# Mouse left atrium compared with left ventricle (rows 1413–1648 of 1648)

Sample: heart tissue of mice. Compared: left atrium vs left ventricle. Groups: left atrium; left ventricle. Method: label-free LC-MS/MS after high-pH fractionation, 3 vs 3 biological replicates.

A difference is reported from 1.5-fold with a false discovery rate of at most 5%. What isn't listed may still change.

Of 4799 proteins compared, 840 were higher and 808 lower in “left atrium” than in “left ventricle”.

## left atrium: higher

| gene | description | fold | same direction in |
| --- | --- | --- | --- |
| Xrn1 | 5-3 exoribonuclease 1 | 1.7x | 3/3 |
| C7 | Complement component C7 | 1.7x | 3/3 |
| Uso1 | General vesicular transport factor p115 | 1.6x | 3/3 |
| Enpp3 | Ectonucleotide pyrophosphatase/phosphodiesterase family member 3 | 1.6x | 3/3 |
| Fam177a1 | Protein FAM177A1 | 1.6x | 3/3 |
| G6pdx | Glucose-6-phosphate 1-dehydrogenase X | 1.6x | 3/3 |
| Akt1 | RAC-alpha serine/threonine-protein kinase | 1.6x | 3/3 |
| Mup14 | major urinary protein 14 | 1.6x | 3/3 |
| Tbc1d4 | TBC1 domain family, member 4 | 1.6x | 3/3 |
| Sh3bgrl | Adapter Sh3bgrl | 1.6x | 3/3 |
| Rras | Ras-related protein R-Ras | 1.6x | 3/3 |
| Sf3b1 | splicing factor 3b, subunit 1 | 1.6x | 3/3 |
| Mfap5 | Microfibrillar-associated protein 5 | 1.6x | 3/3 |
| Psmd13 | 26S proteasome non-ATPase regulatory subunit 13 | 1.6x | 3/3 |
| Gpx1 | Glutathione peroxidase 1 | 1.6x | 3/3 |
| Epm2aip1 | EPM2A-interacting protein 1 | 1.6x | 3/3 |
| Cdk5rap3 | CDK5 regulatory subunit-associated protein 3 | 1.6x | 3/3 |
| Dpysl2 | Dihydropyrimidinase-related protein 2 | 1.6x | 3/3 |
| Hs1bp3 | HCLS1-binding protein 3 | 1.6x | 3/3 |
| Dcun1d2 | DCN1-like protein 2 | 1.6x | 3/3 |
| Tmpo | Lamina-associated polypeptide 2, isoforms alpha/zeta | 1.6x | 3/3 |
| Eif4a3 | Eukaryotic initiation factor 4A-III | 1.6x | 3/3 |
| Cfh | complement component factor h | 1.6x | 3/3 |
| Bcam | Basal cell adhesion molecule | 1.6x | 3/3 |
| Fkbp5 | Peptidyl-prolyl cis-trans isomerase FKBP5 | 1.6x | 3/3 |
| Arhgap5 | Rho GTPase-activating protein 5 | 1.6x | 3/3 |
| Irgq | Immunity-related GTPase family Q protein | 1.6x | 3/3 |
| Clip2 | CAP-Gly domain-containing linker protein 2 | 1.6x | 3/3 |
| Aldh1l1 | Cytosolic 10-formyltetrahydrofolate dehydrogenase | 1.6x | 3/3 |
| Pkig | cAMP-dependent protein kinase inhibitor gamma | 1.6x | 3/3 |
| Sra1 | steroid receptor RNA activator 1 | 1.6x | 3/3 |
| Rbbp9 | Serine hydrolase RBBP9 | 1.6x | 3/3 |
| Stom | Stomatin | 1.6x | 3/3 |
| Mpc2 | Mitochondrial pyruvate carrier 2 | 1.6x | 3/3 |
| Vwa5a | von Willebrand factor A domain-containing protein 5A | 1.6x | 3/3 |
| Dpysl3 | Dihydropyrimidinase-related protein 3 | 1.6x | 3/3 |
| Selenop | Selenoprotein P | 1.6x | 3/3 |
| Galk2 | galactokinase 2 | 1.6x | 3/3 |
| Acbd3 | acyl-Coenzyme A binding domain containing 3 | 1.6x | 3/3 |
| Homer1 | Homer protein homolog 1 | 1.6x | 3/3 |
| Adh1 | Alcohol dehydrogenase 1 | 1.6x | 3/3 |
| Dnajb6 | DnaJ homolog subfamily B member 6 | 1.6x | 3/3 |
| Tbc1d9b | TBC1 domain family member 9B | 1.6x | 3/3 |
| Scrib | Protein scribble homolog | 1.6x | 3/3 |
| Inhca | Inhibitor of carbonic anhydrase | 1.6x | 3/3 |
| Dusp3 | Dual specificity protein phosphatase 3 | 1.6x | 3/3 |
| Tfg | Trk-fused gene | 1.6x | 3/3 |
| Ppp1r12c | Protein phosphatase 1 regulatory subunit 12C | 1.6x | 3/3 |
| Rbm10 | RNA-binding protein 10 | 1.6x | 3/3 |
| Anxa1 | Annexin A1 | 1.6x | 3/3 |
| Skic2 | Superkiller complex protein 2 | 1.6x | 3/3 |
| Ptges3 | Prostaglandin E synthase 3 | 1.6x | 3/3 |
| Preb | Guanine nucleotide-exchange factor SEC12 | 1.6x | 3/3 |
| Nans | N-acetylneuraminate-9-phosphate synthase | 1.6x | 3/3 |
| Itgav | Integrin alpha-V | 1.6x | 3/3 |
| Cul2 | Cullin-2 | 1.6x | 3/3 |
| Snrnp200 | U5 small nuclear ribonucleoprotein 200 kDa helicase | 1.6x | 3/3 |
| Ahsa1 | Activator of 90 kDa heat shock protein ATPase homolog 1 | 1.6x | 3/3 |
| Lta4h | Leukotriene A-4 hydrolase | 1.6x | 3/3 |
| Atp6v1a | V-type proton ATPase catalytic subunit A | 1.6x | 3/3 |
| Irgm1 | Immunity-related GTPase family M protein 1 | 1.6x | 3/3 |
| Prpf8 | Pre-mRNA-processing-splicing factor 8 | 1.6x | 3/3 |
| Rigi | Antiviral innate immune response receptor RIG-I | 1.6x | 3/3 |
| Ogn | Mimecan | 1.6x | 3/3 |
| Gps1 | G protein pathway suppressor 1 | 1.6x | 3/3 |
| Gbp2 | Guanylate-binding protein 2 | 1.6x | 3/3 |
| L3hypdh | Trans-L-3-hydroxyproline dehydratase | 1.6x | 3/3 |
| Ptpra | Receptor-type tyrosine-protein phosphatase alpha | 1.6x | 3/3 |
| Epb41l3 | Band 4.1-like protein 3 | 1.6x | 3/3 |
| Idi1 | isopentenyl-diphosphate delta isomerase | 1.5x | 3/3 |
| Serpina3k | serine (or cysteine) peptidase inhibitor, clade A, member 3K | 1.5x | 3/3 |
| Serpina3n | serine (or cysteine) peptidase inhibitor, clade A, member 3N | 1.5x | 3/3 |
| Ube3a | Ubiquitin-protein ligase E3A | 1.5x | 3/3 |
| Set | Protein SET | 1.5x | 3/3 |
| Prps1 | Ribose-phosphate pyrophosphokinase 1 | 1.5x | 3/3 |
| Vta1 | Vacuolar protein sorting-associated protein VTA1 homolog | 1.5x | 3/3 |
| Dennd4c | DENN domain-containing protein 4C | 1.5x | 3/3 |
| Trim47 | E3 ubiquitin-protein ligase TRIM47 | 1.5x | 3/3 |
| Golga3 | golgi autoantigen, golgin subfamily a, 3 | 1.5x | 3/3 |
| Mesd | LRP chaperone MESD | 1.5x | 3/3 |
| Pbxip1 | Pre-B-cell leukemia transcription factor-interacting protein 1 | 1.5x | 3/3 |
| Cpne1 | Copine-1 | 1.5x | 3/3 |
| Gc | Vitamin D-binding protein | 1.5x | 3/3 |
| Pcyox1 | Prenylcysteine oxidase 1 | 1.5x | 3/3 |
| Lrba | LPS-responsive beige-like anchor | 1.5x | 3/3 |
| Rack1 | Small ribosomal subunit protein RACK1 | 1.5x | 3/3 |
| Nfkb2 | Nuclear factor NF-kappa-B p100 subunit | 1.5x | 3/3 |
| Mapk9 | Mitogen-activated protein kinase 9 | 1.5x | 3/3 |
| Mecp2 | Methyl-CpG-binding protein 2 | 1.5x | 3/3 |
| Rab3gap2 | RAB3 GTPase activating protein subunit 2 | 1.5x | 3/3 |
| Ufsp2 | Ufm1-specific protease 2 | 1.5x | 3/3 |
| Lmna | Prelamin-A/C | 1.5x | 3/3 |
| Ruvbl1 | RuvB-like 1 | 1.5x | 3/3 |
| Psmf1 | Proteasome inhibitor PI31 subunit | 1.5x | 3/3 |
| Slc25a11 | Mitochondrial 2-oxoglutarate/malate carrier protein | 1.5x | 3/3 |
| Ap1b1 | AP-1 complex subunit beta-1 | 1.5x | 3/3 |
| Prdx4 | Peroxiredoxin-4 | 1.5x | 3/3 |
| Capn2 | Calpain-2 catalytic subunit | 1.5x | 3/3 |
| Agpat3 | 1-acyl-sn-glycerol-3-phosphate acyltransferase gamma | 1.5x | 3/3 |
| Vps13c | Intermembrane lipid transfer protein VPS13C | 1.5x | 3/3 |
| Nagk | N-acetyl-D-glucosamine kinase | 1.5x | 3/3 |
| Steap3 | STEAP family member 3 | 1.5x | 3/3 |
| Serpina6 | Corticosteroid-binding globulin | 1.5x | 3/3 |
| Dstn | Destrin | 1.5x | 3/3 |
| Gm2a | Ganglioside GM2 activator | 1.5x | 3/3 |
| Serpinc1 | Antithrombin-III | 1.5x | 3/3 |

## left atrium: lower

| gene name | fold | same direction in |
| --- | --- | --- |
| Rpl5 | 1.7x | 3/3 |
| Mrps15 | 1.7x | 3/3 |
| Ndufaf5 | 1.7x | 3/3 |
| Iars2 | 1.7x | 3/3 |
| Myzap | 1.7x | 3/3 |
| Fam162a | 1.7x | 3/3 |
| Plcb4 | 1.7x | 3/3 |
| Dctn3 | 1.7x | 3/3 |
| Dnajb4 | 1.6x | 3/3 |
| Ldb3 | 1.6x | 3/3 |
| Mtatp8 | 1.6x | 3/3 |
| Fnbp1l | 1.6x | 3/3 |
| Celf2 | 1.6x | 3/3 |
| Akap1 | 1.6x | 3/3 |
| Guf1 | 1.6x | 3/3 |
| Asrgl1 | 1.6x | 3/3 |
| Aldoa | 1.6x | 3/3 |
| Septin9 | 1.6x | 3/3 |
| Hars2 | 1.6x | 3/3 |
| Czib | 1.6x | 3/3 |
| Csrp1 | 1.6x | 3/3 |
| Mlip | 1.6x | 3/3 |
| Pfn2 | 1.6x | 3/3 |
| Lrrc57 | 1.6x | 3/3 |
| Pdk1 | 1.6x | 3/3 |
| Mrpl12 | 1.6x | 3/3 |
| Ogt | 1.6x | 3/3 |
| Mtg1 | 1.6x | 3/3 |
| Fkbp1a | 1.6x | 3/3 |
| Slc25a5 | 1.6x | 3/3 |
| Gcat | 1.6x | 3/3 |
| Mrps12 | 1.6x | 3/3 |
| Mapre2 | 1.6x | 3/3 |
| Gatc | 1.6x | 3/3 |
| Maip1 | 1.6x | 3/3 |
| Ndufa7 | 1.6x | 3/3 |
| Ptrh2 | 1.6x | 3/3 |
| Mrps34 | 1.6x | 3/3 |
| Scrn3 | 1.6x | 3/3 |
| Edf1 | 1.6x | 3/3 |
| Rmdn1 | 1.6x | 3/3 |
| Ccs | 1.6x | 3/3 |
| Ccdc90b | 1.6x | 3/3 |
| Map6 | 1.6x | 3/3 |
| Srsf2 | 1.6x | 3/3 |
| Cdc34 | 1.6x | 3/3 |
| Mtap | 1.6x | 3/3 |
| Pdp2 | 1.6x | 3/3 |
| Mios | 1.6x | 3/3 |
| Aifm1 | 1.6x | 3/3 |
| Mrps31 | 1.6x | 3/3 |
| Rpl26 | 1.6x | 3/3 |
| Dut | 1.6x | 3/3 |
| Perm1 | 1.6x | 3/3 |
| Adck1 | 1.6x | 3/3 |
| Rpl22 | 1.6x | 3/3 |
| Kcmf1 | 1.6x | 3/3 |
| Ndufb3 | 1.6x | 3/3 |
| Ola1 | 1.6x | 3/3 |
| Mrpl2 | 1.6x | 3/3 |
| Caprin1 | 1.6x | 3/3 |
| Got1 | 1.6x | 3/3 |
| Palmd | 1.6x | 3/3 |
| Acot11 | 1.6x | 3/3 |
| Rab11fip5 | 1.6x | 3/3 |
| Dguok | 1.6x | 3/3 |
| Chmp2b | 1.6x | 3/3 |
| Ndufs5 | 1.6x | 3/3 |
| Pdhb | 1.6x | 3/3 |
| Ociad1 | 1.6x | 3/3 |
| Adi1 | 1.6x | 3/3 |
| Sorbs1 | 1.6x | 3/3 |
| Gapdh | 1.6x | 3/3 |
| Rap2c | 1.6x | 3/3 |
| Coa3 | 1.6x | 3/3 |
| Slk | 1.6x | 3/3 |
| Hdhd2 | 1.6x | 3/3 |
| Timm9 | 1.6x | 3/3 |
| Lamb1 | 1.6x | 3/3 |
| Lypla2 | 1.6x | 3/3 |
| Mrpl13 | 1.6x | 3/3 |
| Jpt1 | 1.6x | 3/3 |
| Hmgcl | 1.6x | 3/3 |
| Cmc1 | 1.6x | 3/3 |
| Coq5 | 1.6x | 3/3 |
| Rps14 | 1.6x | 3/3 |
| Ptgr3 | 1.6x | 3/3 |
| Cryab | 1.6x | 3/3 |
| Sars2 | 1.6x | 3/3 |
| Psap | 1.6x | 3/3 |
| Tbca | 1.5x | 3/3 |
| Pmpcb | 1.5x | 3/3 |
| Gpcpd1 | 1.5x | 3/3 |
| Insr | 1.5x | 3/3 |
| Podxl | 1.5x | 3/3 |
| Ilk | 1.5x | 3/3 |
| Pacs1 | 1.5x | 3/3 |
| Hmgb3 | 1.5x | 3/3 |
| Hdhd3 | 1.5x | 3/3 |
| Pank4 | 1.5x | 3/3 |
| Eef2 | 1.5x | 3/3 |
| Mrpl28 | 1.5x | 3/3 |
| Nop56 | 1.5x | 3/3 |
| Pfkp | 1.5x | 3/3 |
| Sncg | 1.5x | 3/3 |
| Rpe | 1.5x | 3/3 |
| L2hgdh | 1.5x | 3/3 |
| Timm29 | 1.5x | 3/3 |
| Tpm3 | 1.5x | 3/3 |
| Pgk1 | 1.5x | 3/3 |
| Atp5f1b | 1.5x | 3/3 |
| Nmt1 | 1.5x | 3/3 |
| Cpox | 1.5x | 3/3 |
| Larp1 | 1.5x | 3/3 |
| Rpl13 | 1.5x | 3/3 |
| Lama2 | 1.5x | 3/3 |
| Me3 | 1.5x | 3/3 |
| Mtm1 | 1.5x | 3/3 |
| Itga1 | 1.5x | 3/3 |
| Erp29 | 1.5x | 3/3 |
| Pgp | 1.5x | 3/3 |
| Pmm2 | 1.5x | 3/3 |
| Rufy3 | 1.5x | 3/3 |
| Dnaja2 | 1.5x | 3/3 |
| Ppp1r2 | 1.5x | 3/3 |
| Mipep | 1.5x | 3/3 |
| Hnrnpab | 1.5x | 3/3 |
| Tns1 | 1.5x | 3/3 |
| Cox20 | 1.5x | 3/3 |
| Idh1 | 1.5x | 3/3 |